# NCU01024, MICOS complex subunit MIC12 in Neurospora crassa

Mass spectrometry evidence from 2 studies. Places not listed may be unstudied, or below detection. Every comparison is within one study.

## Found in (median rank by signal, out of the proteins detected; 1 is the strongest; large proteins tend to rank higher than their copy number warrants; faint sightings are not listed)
• conidia  rank 1000 of 3600 (1 study)
• cultured cells  rank 1100 of 3600 (1 study)
• mycelium  rank 1400 of 3600 (1 study)